== Rattus norvegicus Cd151 CD151 antigen ==

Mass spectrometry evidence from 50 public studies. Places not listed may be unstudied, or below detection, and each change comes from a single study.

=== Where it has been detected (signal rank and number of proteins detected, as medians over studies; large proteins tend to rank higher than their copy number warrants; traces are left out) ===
- cultured neuronal cells: #470 of 6300 (1 study)
- kidney: #1500 of 7600 (2 studies, 1400 to 1500)
- cardiomyocytes: #1300 of 4000 (3 studies, 1300 to 2500)
- cardiomyocyte-neuron co-culture: #1000 of 2500 (1 study)
- blood: #810 of 1400 (1 study)
- spinal cord: #1700 of 5500 (4 studies, 1100 to 2300)
- INS-1E cells: #1900 of 6300 (2 studies, 1400 to 2300)
- submandibular gland: #1700 of 4700 (1 study)
- lateral septum: #1500 of 3800 (1 study)
- trigeminal ganglion: #1700 of 4800 (1 study)
- glomerulus: #2000 of 6200 (1 study)
- cardiac fibroblasts: #1500 of 2800 (1 study)
- urine: #1200 of 1900 (1 study)
- nucleus accumbens: #2200 of 5900 (2 studies, 2100 to 2300)
- hippocampus: #2000 of 4400 (5 studies, 940 to 3300)
- left atrium: #2300 of 5600 (1 study)
- right ventricle: #2200 of 5300 (1 study)
- left ventricle: #2300 of 5400 (1 study)
- right atrium: #2400 of 5700 (1 study)
- atrial cardiomyocytes: #2100 of 4400 (1 study)
- brain: #2500 of 5800 (2 studies, 2300 to 2700)
- oligodendrocyte precursor cells: #1900 of 3400 (1 study)
- heart: #2300 of 4200 (7 studies, 960 to 3700)
- bone marrow mesenchymal stromal cells: #3000 of 7300 (1 study)
- neocortex: #2100 of 3300 (1 study)
- kidney tubules: #2900 of 5900 (1 study)
- heart left ventricle: #2200 of 3300 (2 studies, 2100 to 2300)
- neurointermediate lobe of pituitary: #3300 of 7400 (2 studies, 2200 to 4500)
- thymus: #2500 of 3800 (1 study)
- frontal cortex: #3100 of 5800 (2 studies, 2200 to 4100)
- liver: #3400 of 5900 (2 studies, 2600 to 4200)
- cortical neurons: #3100 of 4700 (1 study)

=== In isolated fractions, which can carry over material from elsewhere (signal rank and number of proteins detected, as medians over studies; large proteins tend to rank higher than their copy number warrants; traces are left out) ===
- cortical neurons, cell surface: #210 of 830 (1 study)
- L6 myoblasts, membranes: #910 of 6200 (1 study)
- INS-1E cells, membranes: #1600 of 9300 (1 study)
- INS-1E cells, nucleus: #2600 of 9300 (1 study)

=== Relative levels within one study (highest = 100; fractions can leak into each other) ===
- microvascular fragment spheroids 100, angiotumoroids 44, tumor cell spheroids 30
- fractions of INS-1E cells: membranes 100, whole 67, nucleus 54, cytoplasm 6

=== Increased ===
- Tbx18 transduction vs GFP transduction, in neonatal rat ventricular myocytes in culture: 1.8× (n=5)
- iE-DAP (24 h) vs untreated, in rat alveolar macrophage NR8383 cells: 1.9× (n=4)

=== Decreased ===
- angiotumoroid (tumor cells plus microvascular fragments) vs microvascular fragment spheroid, in angiotumoroids of primary rat breast tumor cells co-cultured with adipose-derived microvascular fragments in low-attachment culture vs spheroids of rat adipose-derived microvascular fragments grown in low-attachment culture: 2.3× (n=4)
- iE-DAP with CDX vs iE-DAP alone, in rat alveolar macrophage NR8383 cells: 2× (n=4)

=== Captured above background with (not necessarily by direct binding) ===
- UV crosslinking vs no UV, after pacSph labelling, in streptavidin pull-downs of pacSph-labelled sphingolipid-protein complexes from Sgpl1-knockout rat Ins1E cells: 4× (n=4, technical repeats)

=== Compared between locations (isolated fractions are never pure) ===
- cytoplasm vs total lysate, in Rattus norvegicus INS-1E cells: 13× lower (n=3)
- tubules vs glomeruli, after ex vivo perifusion, in Rattus norvegicus: 2.5× lower (n=3)